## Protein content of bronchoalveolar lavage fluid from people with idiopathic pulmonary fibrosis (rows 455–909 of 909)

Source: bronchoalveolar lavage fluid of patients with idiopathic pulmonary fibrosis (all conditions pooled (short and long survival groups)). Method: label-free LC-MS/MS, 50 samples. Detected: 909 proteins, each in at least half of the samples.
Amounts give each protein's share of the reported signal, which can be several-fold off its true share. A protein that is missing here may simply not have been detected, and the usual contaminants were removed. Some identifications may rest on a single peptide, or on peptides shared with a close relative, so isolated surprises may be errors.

rank,gene,protein name,share (ppm),seen in
455,EEF1G,Elongation factor 1-gamma,11,49/50
456,PPP1CB,Serine/threonine-protein phosphatase,11,49/50
457,H1-3,Histone H1.3,11,34/50
458,ARPC1B,Actin-related protein 2/3 complex subunit 1B,11,45/50
459,HEBP2,Heme-binding protein 2,11,42/50
460,PSMB4,Proteasome subunit beta type-4,11,50/50
461,NAGK,N-acetyl-D-glucosamine kinase,10,47/50
462,CNTN1,Contactin-1,10,50/50
463,CKB,Creatine kinase B-type,10,47/50
464,NTM,Neurotrimin,10,37/50
465,IGHV3-13,Immunoglobulin heavy variable 3-13,10,37/50
466,CPM,Carboxypeptidase M,10,50/50
467,SAA2-SAA4,SAA2-SAA4 readthrough,10,45/50
468,UGP2,UTP--glucose-1-phosphate uridylyltransferase,9.9,50/50
469,PDCD6IP,Programmed cell death 6-interacting protein,9.9,50/50
470,HSPD1,"60 kDa heat shock protein, mitochondrial",9.8,50/50
471,GAA,Lysosomal alpha-glucosidase,9.5,50/50
472,ACSS2,"Acetyl-coenzyme A synthetase, cytoplasmic",9.5,38/50
473,IGKV1-27,Immunoglobulin kappa variable 1-27,9.4,48/50
474,PCBP2,Poly(rC)-binding protein 2,9.4,37/50
475,H3-3B,H3.3 histone B,9.4,47/50
476,IGHV1-46,Immunoglobulin heavy variable 1-46,9.4,41/50
477,CD5L,CD5 antigen-like,9.3,43/50
478,CYBB,NADPH oxidase 2,9.3,47/50
479,CPNE3,Copine-3,9.2,50/50
480,GNAI2,Guanine nucleotide-binding protein G(i) subunit alpha-2,9,48/50
481,IGHV3-35,Probable non-functional immunoglobulin heavy variable 3-35,8.9,50/50
482,PLEC,Plectin,8.8,47/50
483,PSMB6,Proteasome subunit beta type-6,8.6,46/50
484,ITGB2,Integrin beta,8.6,46/50
485,PSMB1,Proteasome subunit beta type-1,8.6,50/50
486,TXNDC17,Thioredoxin domain-containing protein 17,8.6,49/50
487,LRRFIP1,Leucine-rich repeat flightless-interacting protein 1,8.5,49/50
488,GK,glycerol kinase,8.4,47/50
489,PSMB10,Proteasome subunit beta type-10,8.3,33/50
490,GDI1,Rab GDP dissociation inhibitor alpha,8.3,39/50
491,ADH5,Alcohol dehydrogenase class-3,8.3,48/50
492,LBP,Lipopolysaccharide-binding protein,8.2,43/50
493,CSF1R,Macrophage colony-stimulating factor 1 receptor,8.1,46/50
494,RAC1,Rac family small GTPase 1,8.1,41/50
495,RUVBL1,RuvB-like 1,8,48/50
496,HNRNPA1,Heterogeneous nuclear ribonucleoprotein A1,7.9,48/50
497,PSMA8,Proteasome subunit alpha-type 8,7.9,43/50
498,CD82,CD82 antigen,7.9,44/50
499,AGR3,Anterior gradient protein 3,7.8,43/50
500,TFRC,Transferrin receptor protein 1,7.8,43/50
501,APOC3,Apolipoprotein C-III,7.8,32/50
502,PSMC2,26S proteasome regulatory subunit 7,7.8,40/50
503,CRYM,Ketimine reductase mu-crystallin,7.7,48/50
504,IGKV1-17,Immunoglobulin kappa variable 1-17,7.7,49/50
505,COPB2,Coatomer subunit beta',7.6,49/50
506,FCGR3A,Fc gamma receptor IIIa,7.5,35/50
507,MDH2,"Malate dehydrogenase, mitochondrial",7.4,50/50
508,IGKV2D-30,Immunoglobulin kappa variable 2D-30,7.4,32/50
509,SUMO2,Small ubiquitin-related modifier 2,7.3,46/50
510,MCAM,Cell surface glycoprotein MUC18,7.3,44/50
511,SCRN1,Secernin-1,7.3,44/50
512,AZU1,Azurocidin,7.2,30/50
513,IGHV1-45,Immunoglobulin heavy variable 1-45,7.2,43/50
514,CTSS,Cathepsin S,7.2,38/50
515,CNTN6,Contactin-6,7.2,48/50
516,GPD1,"Glycerol-3-phosphate dehydrogenase [NAD(+)], cytoplasmic",7.1,43/50
517,PDLIM1,PDZ and LIM domain protein 1,7.1,47/50
518,PSMB7,Proteasome subunit beta type-7,7,47/50
519,SET,SET nuclear proto-oncogene,6.9,37/50
520,PTMS,Parathymosin,6.9,50/50
521,CLIC4,Chloride intracellular channel protein 4,6.7,48/50
522,CCT3,T-complex protein 1 subunit gamma,6.6,50/50
523,SERPINA5,Plasma serine protease inhibitor,6.6,46/50
524,CST6,Cystatin-M,6.6,42/50
525,TWF2,Twinfilin-2,6.6,48/50
526,SAMHD1,Deoxynucleoside triphosphate triphosphohydrolase SAMHD1,6.5,32/50
527,GANAB,Neutral alpha-glucosidase AB,6.5,50/50
528,SUSD2,Sushi domain-containing protein 2,6.4,40/50
529,CA2,Carbonic anhydrase 2,6.4,49/50
530,HLA-A,"HLA class I histocompatibility antigen, A alpha chain",6.3,46/50
531,TXNL1,Thioredoxin-like protein 1,6.3,43/50
532,TES,Testin,6.3,47/50
533,GCA,Grancalcin,6.2,34/50
534,USP9X,Ubiquitin specific peptidase 9 X-linked,6.2,33/50
535,NUCB2,Nucleobindin-2,6.1,46/50
536,B4GALT1,"Beta-1,4-galactosyltransferase 1",6.1,49/50
537,HK3,Hexokinase-3,6,45/50
538,NAMPT,Nicotinamide phosphoribosyltransferase,6,50/50
539,MMP2,72 kDa type IV collagenase,6,49/50
540,DYNC1H1,Dynein cytoplasmic 1 heavy chain 1,6,49/50
541,RUVBL2,RuvB-like 2,5.8,43/50
542,CD9,Tetraspanin,5.8,46/50
543,ATP6V1B1,"V-type proton ATPase subunit B, kidney isoform",5.8,50/50
544,REEP5,Receptor expression-enhancing protein 5,5.7,47/50
545,PSMA2,Proteasome subunit alpha type-2,5.7,47/50
546,MCF2L2,Probable guanine nucleotide exchange factor MCF2L2,5.6,29/50
547,PROM1,Prominin-1,5.6,49/50
548,NCF2,Neutrophil cytosol factor 2,5.6,44/50
549,PGLS,6-phosphogluconolactonase,5.6,35/50
550,ADIPOQ,Adiponectin,5.6,45/50
551,GPNMB,Glycoprotein nmb,5.5,42/50
552,HNRNPK,Heterogeneous nuclear ribonucleoprotein K,5.5,38/50
553,GOT1,"Aspartate aminotransferase, cytoplasmic",5.5,33/50
554,PCOLCE,Procollagen C-endopeptidase enhancer 1,5.5,50/50
555,TPM3,Tropomyosin 3,5.5,46/50
556,PSAP,Prosaposin,5.5,50/50
557,CTSG,Cathepsin G,5.5,50/50
558,IGKV1-12,Immunoglobulin kappa variable 1-12,5.4,32/50
559,BPI,Bactericidal permeability-increasing protein,5.4,45/50
560,LXN,Latexin,5.3,39/50
561,IGHV3OR16-12,Immunoglobulin heavy variable 3/OR16-12 (non-functional),5.3,38/50
562,ATP1A1,Sodium/potassium-transporting ATPase subunit alpha-1,5.3,49/50
563,IGKV1-9,Immunoglobulin kappa variable 1-9,5.3,34/50
564,TUBA1C,Tubulin alpha chain,5.3,50/50
565,TSPAN8,Tetraspanin-8,5.3,29/50
566,IGLV2-18,Immunoglobulin lambda variable 2-18,5.3,33/50
567,PRKCSH,Glucosidase 2 subunit beta,5.3,43/50
568,ANXA11,Annexin A11,5.2,48/50
569,HSP90AB2P,Putative heat shock protein HSP 90-beta 2,5.2,33/50
570,CIB1,Calcium and integrin-binding protein 1,5.2,50/50
571,CHMP1B,Charged multivesicular body protein 1b,5.2,47/50
572,IGFBP6,Insulin-like growth factor-binding protein 6,5.2,44/50
573,STEAP4,Metalloreductase STEAP4,5.1,42/50
574,TCN1,Transcobalamin-1,5.1,47/50
575,DKK3,Dickkopf WNT signaling pathway inhibitor 3,5.1,38/50
576,SIRPA,Tyrosine-protein phosphatase non-receptor type substrate 1,5.1,48/50
577,CPN1,Carboxypeptidase N catalytic chain,5.1,48/50
578,PREP,Prolyl endopeptidase,5,50/50
579,CTSC,Dipeptidyl peptidase 1,4.9,31/50
580,CFD,Complement factor D,4.8,50/50
581,MARCO,Macrophage receptor MARCO,4.8,39/50
582,PTGDS,Prostaglandin-H2 D-isomerase,4.7,41/50
583,ALOX15,Polyunsaturated fatty acid lipoxygenase ALOX15,4.7,50/50
584,SORD,Sorbitol dehydrogenase,4.7,50/50
585,IFT25,Intraflagellar transport protein 25 homolog,4.6,36/50
586,AXL,Tyrosine-protein kinase receptor UFO,4.6,36/50
587,CD14,Monocyte differentiation antigen CD14,4.6,35/50
588,GMFG,Glia maturation factor gamma,4.6,46/50
589,GM2A,Ganglioside GM2 activator,4.6,29/50
590,HGFAC,HGF activator,4.5,35/50
591,HSPH1,Heat shock protein 105 kDa,4.5,30/50
592,IGFALS,Insulin-like growth factor-binding protein complex acid labile subunit,4.5,36/50
593,SHBG,Sex hormone-binding globulin,4.4,34/50
594,HEXB,Beta-hexosaminidase subunit beta,4.4,36/50
595,OTUB1,ubiquitinyl hydrolase 1,4.4,50/50
596,LMNB1,Lamin-B1,4.3,50/50
597,HDGF,Hepatoma-derived growth factor,4.3,49/50
598,PA2G4,Proliferation-associated protein 2G4,4.3,50/50
599,FLNB,Filamin-B,4.3,44/50
600,MUC4,Mucin-4,4.2,50/50
601,LRP1,Prolow-density lipoprotein receptor-related protein 1,4.2,49/50
602,CPB2,Carboxypeptidase B2,4.1,46/50
603,PPP2R1A,Protein phosphatase 2 scaffold subunit Aalpha,4.1,42/50
604,PODXL,Podocalyxin,4.1,39/50
605,CASP3,Caspase-3,4,45/50
606,RPS3,Small ribosomal subunit protein uS3,4,50/50
607,SCGB3A2,Secretoglobin family 3A member 2,4,48/50
608,PSME2,Proteasome activator subunit 2,3.9,34/50
609,ABCA3,Phospholipid-transporting ATPase ABCA3,3.9,41/50
610,TGOLN2,Trans-golgi network protein 2,3.9,48/50
611,BPNT1,"3'(2'),5'-bisphosphate nucleotidase 1",3.9,47/50
612,CRP,C-reactive protein,3.9,31/50
613,GMPR2,GMP reductase,3.8,46/50
614,ARHGAP18,Rho GTPase-activating protein 18,3.7,43/50
615,SIGLEC5,Sialic acid-binding Ig-like lectin 5,3.7,47/50
616,FSTL1,Follistatin-related protein 1,3.7,39/50
617,SMPDL3B,Acid sphingomyelinase-like phosphodiesterase 3b,3.6,41/50
618,POSTN,Periostin,3.6,49/50
619,DBNL,Drebrin-like protein,3.6,48/50
620,EVL,Ena/VASP-like protein,3.6,49/50
621,CBR1,Carbonyl reductase [NADPH] 1,3.6,42/50
622,EIF4B,Eukaryotic translation initiation factor 4B,3.5,42/50
623,RSPH4A,Radial spoke head protein 4 homolog A,3.5,37/50
624,PYGL,"Glycogen phosphorylase, liver form",3.4,49/50
625,SH3BGRL,Adapter SH3BGRL,3.4,31/50
626,G6PD,Glucose-6-phosphate 1-dehydrogenase,3.4,30/50
627,NME1,Nucleoside diphosphate kinase A,3.4,48/50
628,ADH1C,Alcohol dehydrogenase 1C,3.4,31/50
629,PYGB,"Glycogen phosphorylase, brain form",3.4,39/50
630,SPARCL1,SPARC-like protein 1,3.4,50/50
631,CSRP1,Cysteine and glycine-rich protein 1,3.4,48/50
632,ATP6V1G1,V-type proton ATPase subunit G 1,3.3,25/50
633,RPS14,Small ribosomal subunit protein uS11,3.3,39/50
634,F13A1,Coagulation factor XIII A chain,3.3,38/50
635,IGHV2-5,Immunoglobulin heavy variable 2-5,3.2,28/50
636,GGCT,Gamma-glutamylcyclotransferase,3.1,28/50
637,RPSA,40S ribosomal protein SA,3.1,44/50
638,CRYZ,Quinone oxidoreductase,3.1,35/50
639,GCHFR,GTP cyclohydrolase 1 feedback regulatory protein,3.1,26/50
640,USP14,Ubiquitin carboxyl-terminal hydrolase 14,3.1,50/50
641,RNASE4,Ribonuclease 4,3.1,50/50
642,GALE,UDP-glucose 4-epimerase,3.1,46/50
643,IGHV1-3,Immunoglobulin heavy variable 1-3,3,42/50
644,CD151,CD151 antigen,3,50/50
645,APOL1,Apolipoprotein L1,3,39/50
646,IGLV3-25,Immunoglobulin lambda variable 3-25,2.9,42/50
647,STMN2,Stathmin-2,2.9,30/50
648,APRT,Adenine phosphoribosyltransferase,2.9,26/50
649,RBBP9,Serine hydrolase RBBP9,2.9,50/50
650,RPS3A,Small ribosomal subunit protein eS1,2.8,43/50
651,WFDC2,WAP four-disulfide core domain protein 2,2.8,43/50
652,DYNC1I2,Cytoplasmic dynein 1 intermediate chain 2,2.8,43/50
653,IGHV2-26,Immunoglobulin heavy variable 2-26,2.8,30/50
654,DDAH2,Putative hydrolase DDAH2,2.8,49/50
655,CAPZA2,F-actin-capping protein subunit alpha-2,2.8,50/50
656,LMAN2,Vesicular integral-membrane protein VIP36,2.7,45/50
657,RAB5C,Ras-related protein Rab-5C,2.7,45/50
658,MAT2A,S-adenosylmethionine synthase isoform type-2,2.7,40/50
659,EPDR1,Mammalian ependymin-related protein 1,2.6,44/50
660,SARG,Specifically androgen-regulated gene protein,2.6,50/50
661,GALM,Galactose mutarotase,2.6,40/50
662,STIP1,Stress-induced-phosphoprotein 1,2.6,49/50
663,DPP3,Dipeptidyl peptidase 3,2.6,46/50
664,GFUS,GDP-L-fucose synthase,2.5,27/50
665,PCBD1,Pterin-4-alpha-carbinolamine dehydratase,2.5,29/50
666,F13B,Coagulation factor XIII B chain,2.5,44/50
667,PLD3,Phospholipase D family member 3,2.5,34/50
668,CYRIB,CYFIP related Rac1 interactor B,2.5,50/50
669,S100A10,Protein S100-A10,2.5,46/50
670,BROX,BRO1 domain-containing protein BROX,2.4,41/50
671,IGKV1-16,Immunoglobulin kappa variable 1-16,2.4,39/50
672,DDX3X,RNA helicase,2.4,41/50
673,PSMD12,26S proteasome non-ATPase regulatory subunit 12,2.4,44/50
674,EML2,EMAP like 2,2.4,49/50
675,HNRNPA3,Heterogeneous nuclear ribonucleoprotein A3,2.3,38/50
676,TMC4,Transmembrane channel-like protein,2.3,33/50
677,PTPRC,Receptor-type tyrosine-protein phosphatase C,2.3,50/50
678,USP5,Ubiquitin carboxyl-terminal hydrolase 5,2.3,35/50
679,FAH,Fumarylacetoacetase,2.3,49/50
680,SUMF2,Sulfatase modifying factor 2,2.3,50/50
681,CHD9NB,CHD9 neighbor protein,2.3,40/50
682,CCL18,C-C motif chemokine 18,2.3,44/50
683,NCALD,Neurocalcin delta,2.3,48/50
684,PTPN6,Tyrosine-protein phosphatase non-receptor type 6,2.3,28/50
685,COPA,Coatomer subunit alpha,2.2,37/50
686,GNPDA1,Glucosamine-6-phosphate isomerase,2.2,34/50
687,TBCB,Tubulin folding cofactor B,2.2,40/50
688,EIF3F,Eukaryotic translation initiation factor 3 subunit F,2.2,47/50
689,ALDOC,Fructose-bisphosphate aldolase C,2.2,26/50
690,EIF3B,Eukaryotic translation initiation factor 3 subunit B,2.1,25/50
691,ARF5,ADP-ribosylation factor 5,2.1,34/50
692,SEPTIN7,Septin,2.1,41/50
693,PYCARD,Apoptosis-associated speck-like protein containing a CARD,2.1,44/50
694,PTPRS,Receptor-type tyrosine-protein phosphatase S,2.1,46/50
695,NUDT5,Nudix hydrolase 5,2.1,27/50
696,C16orf89,Chromosome 16 open reading frame 89,2.1,50/50
697,PTBP1,Polypyrimidine tract-binding protein 1,2,39/50
698,MYH14,Myosin-14,2,41/50
699,MARCKS,Myristoylated alanine-rich C-kinase substrate,2,28/50
700,CCT8,T-complex protein 1 subunit theta,2,29/50
701,CCT7,T-complex protein 1 subunit eta,1.9,26/50
702,TSN,Translin,1.9,46/50
703,GSS,Glutathione synthetase,1.9,34/50
704,VMO1,Vitelline membrane outer layer protein 1 homolog,1.9,26/50
705,GPD1L,Glycerol-3-phosphate dehydrogenase 1-like protein,1.9,41/50
706,SMS,Spermine synthase,1.8,46/50
707,ITGAL,Integrin alpha-L,1.8,49/50
708,STAT1,Signal transducer and activator of transcription,1.8,42/50
709,RENBP,N-acylglucosamine 2-epimerase,1.8,44/50
710,CLDN18,Claudin-18,1.8,46/50
711,ACAT2,"Acetyl-CoA acetyltransferase, cytosolic",1.8,48/50
712,PEDS1-UBE2V1,HCG2044781,1.8,45/50
713,PSMC5,26S proteasome regulatory subunit 8,1.8,39/50
714,LSAMP,Limbic system associated membrane protein,1.8,36/50
715,HNRNPD,Heterogeneous nuclear ribonucleoprotein D0,1.8,44/50
716,VPS35,VPS35 retromer complex component,1.7,47/50
717,MFAP4,Microfibril associated protein 4,1.7,25/50
718,NRP1,Neuropilin-1,1.7,39/50
719,HNMT,Histamine N-methyltransferase,1.7,49/50
720,CFP,Properdin,1.7,41/50
721,TARS1,"Threonine--tRNA ligase 1, cytoplasmic",1.7,45/50
722,BPIFA1,BPI fold-containing family A member 1,1.7,33/50
723,EEF1B2,Elongation factor 1-beta,1.7,48/50
724,MBL2,Mannose-binding protein C,1.7,31/50
725,IGFBP7,Insulin-like growth factor-binding protein 7,1.7,45/50
726,CZIB,CXXC motif containing zinc binding protein,1.7,49/50
727,EPRS1,Bifunctional glutamate/proline--tRNA ligase,1.7,39/50
728,HSPG2,Basement membrane-specific heparan sulfate proteoglycan core protein,1.7,50/50
729,CPNE1,Copine 1,1.6,49/50
730,BLMH,Bleomycin hydrolase,1.6,49/50
731,CCT4,T-complex protein 1 subunit delta,1.6,43/50
732,IFI30,Gamma-interferon-inducible lysosomal thiol reductase,1.6,30/50
733,SLC6A14,Sodium- and chloride-dependent neutral and basic amino acid transporter B(0+),1.6,26/50
734,SPTB,"Spectrin beta chain, erythrocytic",1.6,26/50
735,ELOC,Elongin-C,1.5,49/50
736,SOD3,Extracellular superoxide dismutase [Cu-Zn],1.5,48/50
737,NHERF2,Na(+)/H(+) exchange regulatory cofactor NHE-RF2,1.5,39/50
738,SPON1,Spondin-1,1.5,39/50
739,B3GNT2,"N-acetyllactosaminide beta-1,3-N-acetylglucosaminyltransferase 2",1.5,48/50
740,DSP,Desmoplakin,1.5,41/50
741,RBKS,Ribokinase,1.5,49/50
742,CCT5,T-complex protein 1 subunit epsilon,1.5,28/50
743,DCTN1,Dynactin subunit 1,1.5,39/50
744,GCLC,Glutamate--cysteine ligase,1.5,34/50
745,SOD2,"Superoxide dismutase [Mn], mitochondrial",1.5,49/50
746,SPP1,Osteopontin,1.5,47/50
747,RPS19,Small ribosomal subunit protein eS19,1.5,31/50
748,TKFC,Triokinase/FMN cyclase,1.5,47/50
749,CAMP,Cathelicidin antimicrobial peptide,1.5,27/50
750,APOC4-APOC2,Apolipoprotein C-II,1.5,25/50
751,CTBS,Di-N-acetylchitobiase,1.4,31/50
752,DARS1,"Aspartate--tRNA ligase, cytoplasmic",1.4,44/50
753,RNASE2,Non-secretory ribonuclease,1.3,26/50
754,MPI,Mannose-6-phosphate isomerase,1.3,49/50
755,CAND1,Cullin-associated NEDD8-dissociated protein 1,1.3,25/50
756,SEC23B,Protein transport protein Sec23B,1.3,46/50
757,IGKV1D-13,Immunoglobulin kappa variable 1D-13,1.3,28/50
758,BLVRA,Biliverdin reductase A,1.3,49/50
759,PNP,Purine nucleoside phosphorylase,1.3,27/50
760,TUFM,"Elongation factor Tu, mitochondrial",1.2,37/50
761,KPNB1,Importin subunit beta-1,1.2,43/50
762,PAM,Peptidyl-glycine alpha-amidating monooxygenase,1.2,48/50
763,UBXN1,UBX domain-containing protein 1,1.2,45/50
764,DLD,"Dihydrolipoyl dehydrogenase, mitochondrial",1.2,40/50
765,KRT18,"Keratin, type I cytoskeletal 18",1.1,25/50
766,RAB5B,Ras-related protein Rab-5B,1.1,47/50
767,EML4,EMAP like 4,1.1,40/50
768,DDX21,RNA helicase,1.1,34/50
769,CAB39,Calcium-binding protein 39,1.1,50/50
770,OSCAR,Osteoclast associated Ig-like receptor,1.1,33/50
771,PVR,PVR cell adhesion molecule,1.1,36/50
772,CEACAM5,Carcinoembryonic antigen-related cell adhesion molecule 5,1.1,30/50
773,GNAS,GNAS complex locus,1.1,48/50
774,COL14A1,Collagen alpha-1(XIV) chain,1.1,30/50
775,NRP2,Neuropilin-2,1.1,43/50
776,GRB2,Growth factor receptor-bound protein 2,1.1,48/50
777,DECR1,"2,4-dienoyl-CoA reductase [(3E)-enoyl-CoA-producing], mitochondrial",1,26/50
778,PLIN3,Perilipin-3,1,35/50
779,HLA-DQB1,"HLA class II histocompatibility antigen, DQ beta 1 chain",1,27/50
780,EIF4A2,Eukaryotic initiation factor 4A-II,1,35/50
781,PPM1A,Protein phosphatase 1A,1,31/50
782,HNRNPH1,Heterogeneous nuclear ribonucleoprotein H1,1,37/50
783,CANX,Calnexin,0.99,45/50
784,ST6GAL1,"Beta-galactoside alpha-2,6-sialyltransferase 1",0.99,37/50
785,CD93,Complement component C1q receptor,0.98,36/50
786,APOBR,Apolipoprotein B receptor,0.97,47/50
787,NAPRT,Nicotinate phosphoribosyltransferase,0.97,46/50
788,H3BN98,40S ribosomal protein S15a,0.96,44/50
789,NEO1,Neogenin,0.96,37/50
790,HMGN1,High mobility group nucleosome binding domain 1,0.94,39/50
791,ATIC,Bifunctional purine biosynthesis protein ATIC,0.93,28/50
792,SPTAN1,"Spectrin alpha chain, non-erythrocytic 1",0.92,32/50
793,ARMT1,Damage-control phosphatase ARMT1,0.9,47/50
794,AGL,Glycogen debranching enzyme,0.89,35/50
795,SLC2A14,"Solute carrier family 2, facilitated glucose transporter member 14",0.88,38/50
796,PARP4,Protein mono-ADP-ribosyltransferase PARP4,0.88,49/50
797,C4BPB,C4b-binding protein beta chain,0.88,27/50
798,SND1,Staphylococcal nuclease domain-containing protein 1,0.87,50/50
799,IGKV2-40,Immunoglobulin kappa variable 2-40,0.87,27/50
800,IGKV1D-16,Immunoglobulin kappa variable 1D-16,0.86,26/50
801,RAB13,Ras-related protein Rab-13,0.85,49/50
802,NUCKS1,Nuclear ubiquitous casein and cyclin-dependent kinase substrate 1,0.83,41/50
803,ENSA,Endosulfine alpha,0.82,35/50
804,RPS28,Small ribosomal subunit protein eS28,0.82,39/50
805,COPG1,Coatomer subunit gamma-1,0.82,47/50
806,NT5E,5'-nucleotidase,0.8,44/50
807,PFKL,"ATP-dependent 6-phosphofructokinase, liver type",0.78,35/50
808,ATP6V1A,V-type proton ATPase catalytic subunit A,0.77,47/50
809,NT5C3B,7-methylguanosine phosphate-specific 5'-nucleotidase,0.72,28/50
810,KIF5B,Kinesin-1 heavy chain,0.72,41/50
811,IPO7,Importin-7,0.72,47/50
812,MAN2C1,Alpha-mannosidase 2C1,0.7,39/50
813,NUCB1,Nucleobindin-1,0.7,29/50
814,COPE,Coatomer subunit epsilon,0.7,42/50
815,NHLRC2,NHL repeat-containing protein 2,0.68,25/50
816,OLFML3,Olfactomedin-like protein 3,0.68,44/50
817,HPR,Haptoglobin-related protein,0.66,29/50
818,EDF1,Endothelial differentiation-related factor 1,0.65,37/50
819,RMDN3,Regulator of microtubule dynamics protein 3,0.64,43/50
820,GNAI3,Guanine nucleotide-binding protein G(i) subunit alpha-3,0.64,32/50
821,SLC15A2,Solute carrier family 15 member 2,0.63,40/50
822,IGHV7-81,Probable non-functional immunoglobulin heavy variable 7-81,0.63,26/50
823,SEC31A,"SEC31 homolog A, COPII coat complex component",0.61,39/50
824,SPTBN1,Spectrin beta chain,0.6,35/50
825,VARS1,Valine--tRNA ligase,0.6,37/50
826,DDB1,DNA damage-binding protein 1,0.6,47/50
827,PEA15,Astrocytic phosphoprotein PEA-15,0.58,48/50
828,SRP72,Signal recognition particle subunit SRP72,0.57,37/50
829,USO1,General vesicular transport factor p115,0.57,30/50
830,RECQL,ATP-dependent DNA helicase Q1,0.56,50/50
831,DSC2,Desmocollin-2,0.56,27/50
832,PAFAH1B2,Platelet-activating factor acetylhydrolase IB subunit alpha2,0.56,35/50
833,HAGH,"Hydroxyacylglutathione hydrolase, mitochondrial",0.56,30/50
834,FREM2,FRAS1-related extracellular matrix protein 2,0.54,27/50
835,AHCYL2,Adenosylhomocysteinase 3,0.54,46/50
836,DCTN2,Dynactin subunit 2,0.52,27/50
837,ARPC4-TTLL3,Actin-related protein 2/3 complex subunit 4,0.51,45/50
838,HMGN2,Non-histone chromosomal protein HMG-17,0.51,36/50
839,CXCL17,C-X-C motif chemokine 17,0.5,28/50
840,PDIA6,Protein disulfide-isomerase A6,0.5,45/50
841,SECTM1,Secreted and transmembrane protein 1,0.5,35/50
842,MYO1D,Unconventional myosin-Id,0.49,38/50
843,F10,Coagulation factor X,0.49,25/50
844,DNAH5,Dynein axonemal heavy chain 5,0.48,29/50
845,CTNNB1,Catenin beta 1,0.48,32/50
846,UBE2N,Ubiquitin conjugating enzyme E2 N,0.48,33/50
847,SERBP1,SERPINE1 mRNA-binding protein 1,0.48,32/50
848,YBX1,Y-box binding protein 1,0.47,26/50
849,SLC38A10,Solute carrier family 38 member 10,0.46,35/50
850,HK1,Hexokinase-1,0.45,30/50
851,KCNAB2,Voltage-gated potassium channel subunit beta-2,0.43,30/50
852,INVS,Inversin,0.43,26/50
853,UBA6,Ubiquitin-like modifier-activating enzyme 6,0.42,37/50
854,HNRNPC,Heterogeneous nuclear ribonucleoproteins C1/C2,0.41,25/50
855,MFGE8,Lactadherin,0.4,33/50
856,FASN,Fatty acid synthase,0.4,46/50
857,AP2A2,AP-2 complex subunit alpha-2,0.39,43/50
858,ALAD,Delta-aminolevulinic acid dehydratase,0.39,39/50
859,ANP32A,Acidic leucine-rich nuclear phosphoprotein 32 family member A,0.38,31/50
860,MAPK1,Mitogen-activated protein kinase 1,0.37,26/50
861,DNAJC5,DnaJ homolog subfamily C member 5,0.37,46/50
862,MAN2B1,Lysosomal alpha-mannosidase,0.37,25/50
863,CFAP20,Cilia- and flagella-associated protein 20,0.36,36/50
864,NME7,Nucleoside diphosphate kinase homolog 7,0.36,35/50
865,YTHDF3,YTH domain-containing family protein,0.35,43/50
866,CRKL,Crk-like protein,0.35,45/50
867,AP1S1,Adaptor related protein complex 1 subunit sigma 1,0.34,34/50
868,PRB3,Basic salivary proline-rich protein 3,0.34,39/50
869,FH,"Fumarate hydratase, mitochondrial",0.32,26/50
870,ACADVL,"Very long-chain specific acyl-CoA dehydrogenase, mitochondrial",0.31,26/50
871,RCC2,Protein RCC2,0.31,37/50
872,EIF3M,Eukaryotic translation initiation factor 3 subunit M,0.3,40/50
873,HSD17B11,Estradiol 17-beta-dehydrogenase 11,0.3,37/50
874,FAM120A,Constitutive coactivator of PPAR-gamma-like protein 1,0.3,39/50
875,NSFL1C,NSFL1 cofactor p47,0.29,36/50
876,FARSB,Phenylalanine--tRNA ligase beta subunit,0.29,44/50
877,SARS1,serine--tRNA ligase,0.28,36/50
878,C11orf52,Uncharacterized protein C11orf52,0.28,28/50
879,MTAP,S-methyl-5'-thioadenosine phosphorylase,0.27,33/50
880,PDXDC1,Pyridoxal dependent decarboxylase domain containing 1,0.27,26/50
881,MST1,Macrophage stimulating 1,0.26,25/50
882,COPB1,Coatomer subunit beta,0.26,26/50
883,NECAP2,Adaptin ear-binding coat-associated protein 2,0.25,34/50
884,COL6A1,Collagen alpha-1(VI) chain,0.25,30/50
885,CNBP,CCHC-type zinc finger nucleic acid binding protein,0.24,27/50
886,KIF3B,Kinesin-like protein KIF3B,0.24,38/50
887,PLEK,Pleckstrin,0.23,30/50
888,CSF1,Macrophage colony-stimulating factor 1,0.23,48/50
889,TPM1,Tropomyosin 1,0.23,36/50
890,ANKFY1,Rabankyrin-5,0.22,28/50
891,SNX5,Sorting nexin-5,0.21,40/50
892,DAG1,Dystroglycan 1,0.21,32/50
893,RAB2A,Ras-related protein Rab-2A,0.2,31/50
894,DNAL4,Dynein axonemal light chain 4,0.2,30/50
895,SORT1,Sortilin,0.2,45/50
896,CARM1,Histone-arginine methyltransferase CARM1,0.19,33/50
897,DDX5,Probable ATP-dependent RNA helicase DDX5,0.19,31/50
898,KIF21A,Kinesin-like protein KIF21A,0.17,37/50
899,EPB41L3,Band 4.1-like protein 3,0.13,33/50
900,TRAFD1,TRAF-type zinc finger domain-containing protein 1,0.12,34/50
901,PHB2,Prohibitin-2,0.11,25/50
902,HTRA1,Serine protease HTRA1,0.091,29/50
903,BCAP31,B-cell receptor-associated protein 31,0.09,43/50
904,STAT6,Signal transducer and activator of transcription,0.089,26/50
905,YTHDF2,YTH domain-containing family protein 2,0.084,28/50
906,TNFAIP2,Tumor necrosis factor alpha-induced protein 2,0.07,31/50
907,ERAP2,Endoplasmic reticulum aminopeptidase 2,0.067,26/50
908,CKMT2,"Creatine kinase S-type, mitochondrial",0.063,25/50
909,EFHC2,EF-hand domain-containing family member C2,0.039,27/50